CDR2L (Cerebellar degeneration-related protein 2-like), Homo sapiens

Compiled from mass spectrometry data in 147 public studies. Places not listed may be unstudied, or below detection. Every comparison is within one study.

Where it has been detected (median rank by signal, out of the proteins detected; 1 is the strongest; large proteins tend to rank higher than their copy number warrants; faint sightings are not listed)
Purkinje cells; rank 800 of 3400 (1 study)
LNCaP AI cells; rank 1900 of 6700 (1 study)
luminal progenitor cells; rank 2300 of 5800 (1 study)
induced neurons; rank 2800 of 7600 (3 studies, 1900 to 5800)
kidney tubular epithelial cells; rank 3100 of 9200 (1 study)
fibroblasts (Homo sapiens with Murine respirovirus); rank 2800 of 7300 (1 study)
skin fibroblasts; rank 2900 of 7300 (2 studies, 2700 to 3100)
mesenchymal stem cells; rank 3000 of 6900 (2 studies, 1400 to 4600)
NB1 cells; rank 3700 of 8300 (2 studies, 2000 to 5500)
pancreatic cancer cells; rank 3400 of 7000 (2 studies, 1800 to 5100)
1321N1 cells; rank 4200 of 11000 (1 study)
HEK293T cells; rank 3600 of 7800 (4 studies, 2600 to 6800)
RKO cells; rank 3200 of 5900 (1 study)
BT-20 cells; rank 3800 of 8100 (1 study)
1BR3-hTERT cells; rank 3700 of 7400 (1 study)
dermal fibroblasts; rank 3400 of 6200 (4 studies, 1300 to 4100)
MRC-5 cells (Homo sapiens with Simian adenovirus Y25 with Severe acute respiratory syndrome coronavirus 2); rank 3400 of 5900 (1 study)
fibroblasts; rank 3800 of 7000 (2 studies, 2800 to 4700)
MRC-5 cells; rank 3500 of 5900 (1 study)
HFFF-TERT fibroblasts (Homo sapiens with human cytomegalovirus); rank 3400 of 5800 (1 study)
iPSC-derived microglia; rank 3700 of 6500 (1 study)
Hs 578T cells; rank 3500 of 5800 (1 study)
lung endothelial cells; rank 4300 of 8500 (1 study)
MD55A3 cells; rank 4100 of 7700 (1 study)
OVCAR-3 cells; rank 4400 of 8700 (2 studies, 3600 to 5100)
embryonic stem cells; rank 4600 of 9200 (2 studies, 4100 to 5000)
hTERT RPE-1 cells; rank 4200 of 7800 (2 studies, 3400 to 5000)
iPSC-derived neuronal cells; rank 4200 of 7600 (1 study)
MDA-MB-468 cells; rank 4500 of 8800 (2 studies, 3400 to 5600)
iPSC-derived cardiac cells; rank 4000 of 6800 (1 study)
SH-SY5Y cells; rank 4100 of 7300 (8 studies, middle half 3400 to 4300)
GAMG cells; rank 3900 of 6600 (1 study)
choroid plexus organoids; rank 3800 of 6300 (1 study)
TIG-3 cells; rank 4000 of 6700 (1 study)
mesangial cells; rank 4000 of 6800 (1 study)
renal proximal tubular epithelial cells (Homo sapiens with BK polyomavirus); rank 4200 of 7500 (1 study)
SKOV3-IP1 cells; rank 3900 of 6300 (1 study)
cardiac endothelial cells; rank 4500 of 8400 (1 study)
cerebral organoids; rank 3800 of 6100 (1 study)
OVCAR-8 cells; rank 3800 of 6000 (1 study)
iPSC-derived astrocytes; rank 4100 of 6900 (2 studies, 3700 to 4500)
cancer cell lines; rank 4200 of 7300 (1 study)
Huh7 cells; rank 3900 of 6200 (1 study)
blood outgrowth endothelial cells; rank 4600 of 8300 (1 study)
renal proximal tubular epithelial cells; rank 4400 of 7500 (1 study)
SaOS-2 cells; rank 4200 of 7000 (1 study)
kidney endothelial cells; rank 4700 of 8500 (1 study)
HCT116 cells; rank 4600 of 8300 (2 studies, 3700 to 5600)
MIA PaCa-2 cells; rank 4100 of 6500 (2 studies, 3600 to 4700)
SW480 cells; rank 4800 of 8800 (2 studies, 4700 to 5000)
OV231 cells; rank 4400 of 7200 (1 study)
K562 cells; rank 4000 of 5800 (1 study)
induced hepatocytes; rank 4000 of 5900 (1 study)
LNCaP cells; rank 4600 of 7600 (2 studies, 3400 to 5800)
HFFF-TERT fibroblasts (Homo sapiens with Human betaherpesvirus 5); rank 4200 of 6200 (1 study)
PANC-1 cells; rank 4800 of 8400 (1 study)
PC-3 cells; rank 4600 of 7500 (4 studies, 3700 to 5000)
HFFF2 cells; rank 4400 of 6700 (1 study)
iPSC-derived neurons; rank 4600 of 7400 (2 studies, 4000 to 5200)
cultured adipocytes; rank 4200 of 6000 (1 study)
A-498 cells; rank 4600 of 7400 (1 study)
lentoid bodies; rank 5000 of 8700 (1 study)
HMC3 cells; rank 4900 of 8100 (2 studies, 4100 to 5700)
SW1990 cells; rank 4500 of 7000 (1 study)
GSC456 glioblastoma stem cells; rank 4500 of 7000 (1 study)
MDA-MB-231 cells; rank 4400 of 6500 (6 studies, 2700 to 5300)
hepatic stellate cells; rank 4400 of 6400 (1 study)
HaCaT cells; rank 5200 of 9000 (2 studies, 5100 to 5300)
iPSC-derived cardiomyocytes; rank 4500 of 6500 (1 study)
MCF10A cells; rank 4400 of 6300 (1 study)
U2OS cells; rank 5000 of 8200 (2 studies, 3100 to 7000)
aortic endothelial cells; rank 5200 of 8600 (1 study)
liver endothelial cells; rank 5200 of 8400 (1 study)
OV81.2 cells; rank 4800 of 7200 (1 study)
HaCaT cells (Homo sapiens with Human alphaherpesvirus 1); rank 4600 of 6600 (1 study)
Calu-3 cells (Homo sapiens with Severe acute respiratory syndrome coronavirus 2); rank 4900 of 7400 (1 study)
MFM223 and MDA-MB-231 cells; rank 4700 of 6900 (1 study)
MCF7 and T47D cells; rank 4900 of 7400 (1 study)
A549 cells; rank 5000 of 7700 (12 studies, middle half 4200 to 5200)
induced pluripotent stem cells; rank 5300 of 8800 (4 studies, 4900 to 5600)
urothelial cells; rank 4900 of 7500 (1 study)
urothelial cells (Homo sapiens with BK polyomavirus); rank 5000 of 7500 (1 study)
white matter; rank 4800 of 6900 (1 study)
valve interstitial cells; rank 5000 of 7600 (1 study)
medulloblastoma; rank 5200 of 8200 (1 study)
SUM159PT cells; rank 4900 of 7200 (1 study)
medulloblastoma tumor; rank 5300 of 8300 (1 study)
brain endothelial cells; rank 5400 of 8500 (1 study)
iPSC-derived astrocytes (Homo sapiens with JC polyomavirus); rank 5100 of 7600 (1 study)
embryoid bodies; rank 5800 of 9500 (1 study)
HUVEC; rank 5500 of 8500 (3 studies, 4200 to 6200)
endothelial colony forming cells; rank 5500 of 8300 (1 study)
trophectoderm-like cells; rank 5600 of 8600 (1 study)
LS180 cells; rank 6400 of 11000 (1 study)
ovarian tumor; rank 5900 of 8900 (1 study)
HEK293 cells; rank 6000 of 8700 (3 studies, 4900 to 6300)
foreskin fibroblasts; rank 6200 of 9000 (1 study)

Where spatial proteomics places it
cytosol, including cytoskeleton; HCC827 cells, U251 cells
cytosol; SGBS adipocytes, SGBS preadipocytes

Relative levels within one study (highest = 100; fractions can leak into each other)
autonomic ganglia cancer cell lines 100, soft tissue cancer cell lines 95, ovary cancer cell lines 83, breast cancer cell lines 82, down to haematopoietic and lymphoid cancer cell lines 36
SK-BR-3 cells 100, HCC1954 cells 51, HCC70 cells 51, HCC1937 cells 49, down to BT-549 cells 33
MDA-MB-157 cells 100, CAL-51 cells 85, HCC1419 cells 76, T47D cells 73, down to MCF7 cells 46
MDA-MB-453 cells 100, HCC1937 cells 42, SUM185PE cells 34, MDA-MB-468 cells 31, down to HCC1599 cells 23
foreskin fibroblasts 100, embryonic stem cells 56, embryoid bodies 48
CCRF-HSB-2 cells 100, Jurkat cells 94, MOLT-14 cells 81, NALM-6 cells 57, down to MHH-CALL-4 cells 21

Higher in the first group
bleomycin (60 ug/mL, 72 h) vs DMSO control — human A549 lung adenocarcinoma cells — 1.5-fold (n=5)
dexamethasone (1 µM, 48 h) vs untreated — human A549 lung adenocarcinoma cells — 2.4-fold (n=4)
5 µM FRB44 vs untreated — patient-derived GNS166 glioma stem cells cultured as adherent neural stem cell cultures — quantified only in FRB44 (n=4)
5 µM FRB56 vs untreated — patient-derived GNS166 glioma stem cells cultured as adherent neural stem cell cultures — quantified only in FRB56 (n=4)
hypoxia (1% O2, 1 week) vs normoxia (21% O2) — human HEK293 wild-type cells — 1.8-fold (n=3)
chronic heat stress 39 °C for 4 days vs 37 °C, wild type — human HEK293T cells — 1.5-fold (n=3)
MLN4924 vs DMSO in cysteine-free medium — human HEK293T cells — 1.7-fold (n=4)
C6L-deleted vs wild-type vaccinia virus infection (12 h) — human HFFF-TERT fibroblasts — 1.4-fold (n=3)
MG132 (from 2 h after infection) vs no MG132, in vaccinia virus infection at 12 h — human HFFF-TERT fibroblasts — 1.4-fold (n=3)
day 7 of neuronal induction vs undifferentiated iPSCs — human iPSC-derived cells carrying doxycycline-inducible NGN2, cultured feeder-free — 4-fold (n=3)
day 14 of neuronal induction vs undifferentiated iPSCs — human iPSC-derived cells carrying doxycycline-inducible NGN2, cultured feeder-free — 2.6-fold (n=3)
iPSC-derived endothelial cells (day 21) vs undifferentiated iPSCs — human iPSC-derived endothelial cells vs human induced pluripotent stem cells — 2.7-fold (n=3)
day 17 of differentiation vs day 0 — human induced pluripotent stem cells differentiated into keratinocytes in culture — 4.8-fold (n=5)
day 7 of neuronal differentiation vs undifferentiated iPSCs — human KOLF2.1J iPSCs differentiated into neurons in culture — 1.9-fold (n=5)
day 10 of neuronal differentiation vs undifferentiated iPSCs — human KOLF2.1J iPSCs differentiated into neurons in culture — 2.3-fold (n=5)
day 14 of neuronal differentiation vs undifferentiated iPSCs — human KOLF2.1J iPSCs differentiated into neurons in culture — 2.3-fold (n=5)
day 21 of neuronal differentiation vs undifferentiated iPSCs — human KOLF2.1J iPSCs differentiated into neurons in culture — 2.1-fold (n=5)
day 28 of neuronal differentiation vs undifferentiated iPSCs — human KOLF2.1J iPSCs differentiated into neurons in culture — 1.8-fold (n=5)
TGF-β1 (10 days) vs untreated — human MCF10A cells — 1.5-fold (n=2)
long-term estrogen-deprived (LTED) cells in their own estrogen-free medium vs parental cells in normal medium — human MCF7 breast cancer cells — 2-fold (n=3)
tamoxifen-resistant (TAMR) cells with 4-hydroxytamoxifen vs parental cells in normal medium — human MCF7 breast cancer cells — 1.8-fold (n=3)
long-term estrogen deprivation vs parental regular medium — human MCF7 breast cancer cells — 1.9-fold (n=3)
palbociclib (7 days) vs DMSO, in serum-containing medium — human MDA-MB-231 breast cancer cells — 1.7-fold (n=2)
palbociclib (7 days) vs DMSO, serum-free medium for the last 24 h — human MDA-MB-231 breast cancer cells — 1.6-fold (n=3)
RMC-7977 (168 h) vs DMSO — human PANC-1 pancreatic cancer cells — 1.6-fold (n=3)
day 59 duct-like organoids vs day 13 pancreatic progenitors — pancreatic cells differentiated in vitro from human embryonic stem cell line HUES8 — 2.2-fold (n=3)
differentiated vs undifferentiated, wild type — human SH-SY5Y neuroblastoma cells — 2.4-fold (n=3)
temozolomide for 3 days vs untreated — human U251 glioblastoma cells under continuous temozolomide treatment — 2.3-fold (n=5)
temozolomide for 6 days vs untreated — human U251 glioblastoma cells under continuous temozolomide treatment — 2.1-fold (n=5)
temozolomide for 10 days vs untreated — human U251 glioblastoma cells under continuous temozolomide treatment — 1.9-fold (n=5)

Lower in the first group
triple-negative breast tumor vs matched adjacent non-tumor tissue — surgically resected breast tissue from patients with triple-negative breast cancer — 4.3-fold (n=9)
BI03058451 (1 µM, 24 h) vs DMSO — human HEK293 cells — 1.5-fold (n=3)
cycloheximide (100 µg/ml, 24 h) vs DMSO — human HEK293 cells — 1.4-fold (n=3)
CC-885 (1 µM, 24 h) vs DMSO — human HEK293 cells — 1.4-fold (n=3)
vaccinia virus 12 h vs 18 h mock — human HFFF-TERT fibroblasts — 1.3-fold (n=3)
vaccinia virus 18 h vs 18 h mock — human HFFF-TERT fibroblasts — 1.4-fold (n=3)
narciclasine (24 h) vs DMSO — human HMC3 microglial cells — 1.9-fold (n=3)
day 1 vs day 0 of neuronal differentiation — H9 human embryonic stem cells differentiating into induced neurons by NGN2 induction — 1.7-fold (n=2)
day 2 vs day 0 of neuronal differentiation — H9 human embryonic stem cells differentiating into induced neurons by NGN2 induction — 2-fold (n=2)
day 4 vs day 0 of neuronal differentiation — H9 human embryonic stem cells differentiating into induced neurons by NGN2 induction — 2.2-fold (n=2)
day 6 vs day 0 of neuronal differentiation — H9 human embryonic stem cells differentiating into induced neurons by NGN2 induction — 1.7-fold (n=2); this study has 2 more such comparisons
iPSC 201B7 vs parental dermal fibroblasts — human induced pluripotent stem cells 201B7 vs human dermal fibroblasts HDF1388 in culture — 2.2-fold (n=3)
passage 0 vs day 17 of differentiation — human induced pluripotent stem cells differentiated into keratinocytes in culture — 2.4-fold (n=5)
day 3 of neuronal differentiation vs undifferentiated iPSCs — human KOLF2.1J iPSCs differentiated into neurons in culture — 1.6-fold (n=5)
day 11 of differentiation vs day 0 iPSCs — human Ff-I01 iPSCs differentiated into hepatocyte-like cells in 2D culture — 1.6-fold (n=3)
day 13 of differentiation vs day 0 iPSCs — human Ff-I01 iPSCs differentiated into hepatocyte-like cells in 2D culture — 2.3-fold (n=3)
day 21 of differentiation vs day 0 iPSCs — human Ff-I01 iPSCs differentiated into hepatocyte-like cells in 2D culture — 1.9-fold (n=3)
LNCaP prostate cancer cells vs benign RWPE-1 cells, both in MEM — human LNCaP prostate cancer cells vs human RWPE-1 benign prostate epithelial cells — quantified only in RWPE-1 MEM (n=3)
JPH203 vs untreated — human MIA PaCa-2 pancreatic cancer cells — 1.3-fold (n=3)
triciribine (24 h) vs DMSO (24 h) — human P12-ICHIKAWA T-cell acute lymphoblastic leukemia cells — 1.4-fold (n=4)
day 18 vs day 0 of neuronal induction, 3D culture — human ReNcell neural stem cells differentiated into neurons — 1.6-fold (n=2)
KSFM vs MEM culture medium in RWPE-1 cells — human RWPE-1 benign prostate epithelial cells — 1.8-fold (n=3)
rosiglitazone vs DMSO (8 days) — in vitro differentiated human SGBS adipocytes — 1.7-fold (n=3)
10 µM TCBPS vs DMSO (8 days) — in vitro differentiated human SGBS adipocytes — 1.8-fold (n=4)

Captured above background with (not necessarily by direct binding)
APEX2-HspB2 with equimolar HspB3 vs APEX2-NLS control — streptavidin pull-downs of biotinylated proteins from human HEK293T cells — 3.5-fold (n=2)

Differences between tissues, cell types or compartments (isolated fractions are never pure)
blood outgrowth endothelial cells vs umbilical vein endothelial cells, both untreated — Homo sapiens — 1.7-fold higher (n=3)
foreskin fibroblasts vs HS980 embryonic stem cells — Homo sapiens — 1.8-fold higher (n=3)

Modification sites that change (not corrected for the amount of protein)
S167 phosphorylation (Q86X02): MRTX1257 (24 h) vs DMSO — human NCI-H358 lung cancer cells — 1.3-fold lower (n=4)
S167 phosphorylation (Q86X02): MRTX1257 (24 h) vs DMSO — human MIA PaCa-2 pancreatic cancer cells — 1.4-fold lower (n=4)
S179 phosphorylation (Q86X02): 2 µM rosiglitazone vs solvent control — differentiated human SGBS adipocytes at day 12 — 3.1-fold lower (n=4)
S180 phosphorylation (Q86X02): 2 µM rosiglitazone vs solvent control — differentiated human SGBS adipocytes at day 12 — quantified only in solvent (n=4)
S304 phosphorylation (Q86X02): cisplatin for 24 h vs untreated, V5-CT45 cells — human OVCAR5 ovarian cancer cells — quantified only in CT45 cisplatin 24h (n=4)
S304 and/or S308 phosphorylation (Q86X02): DYRK1B-SFB overexpression (doxycycline, 36 h) vs DYRK1B control line — human RPE1 epithelial cells — 1.6-fold higher (n=2)
S308 phosphorylation (Q86X02): monkeypox virus infection (24 h) vs mock — human foreskin fibroblast HFF-1 cells — 2.1-fold higher (n=5)
S308 phosphorylation (Q86X02): cisplatin for 24 h vs untreated, V5-CT45 cells — human OVCAR5 ovarian cancer cells — 2.9-fold higher (n=4)
S318 phosphorylation (Q86X02): 10% serum (10 min) vs untreated — human cardiac myocytes (HCM) in culture — 9-fold lower (n=4)
S318 phosphorylation (Q86X02): Salmonella infection (30 min) vs uninfected — human HCT116 cells — 2.1-fold higher (n=3)
S318 phosphorylation (Q86X02): cisplatin for 24 h vs untreated, V5-CT45 cells — human OVCAR5 ovarian cancer cells — 1.8-fold lower (n=4)
S318 phosphorylation (Q86X02): 1Ins analog (10 nM, 15 min) vs unstimulated — human SH-SY5Y neuroblastoma cells, serum-starved for 4 h — 1.5-fold higher (n=6)
S393 phosphorylation (Q86X02): Salmonella infection (30 min) vs uninfected — human HCT116 cells — 1.6-fold higher (n=3)
T154 phosphorylation (Q86X02): 10% serum (10 min) vs untreated — human cardiac myocytes (HCM) in culture — 2.3-fold lower (n=4)
T154 phosphorylation (Q86X02): vvDD-IL2 vaccinia virus infection vs mock — human PANC-1 pancreatic carcinoma cells — 1.6-fold lower (n=4)
T154 phosphorylation (Q86X02): 2 µM rosiglitazone vs solvent control — differentiated human SGBS adipocytes at day 12 — 2.4-fold lower (n=4)
T154 phosphorylation (Q86X02): LB-100 (4 µM, 12 h) vs untreated — human SW-480 colorectal adenocarcinoma cells — 3.4-fold higher (n=4)
T157 phosphorylation (Q86X02): DYRK1A(WT)-SFB overexpression vs parental — human RPE-1 retinal pigment epithelial cells — 1.4-fold higher (n=4)
T157 phosphorylation (Q86X02): kinase-dead DYRK1A(K188R)-SFB vs wild-type DYRK1A-SFB overexpression — human RPE-1 retinal pigment epithelial cells — 1.4-fold lower (n=4)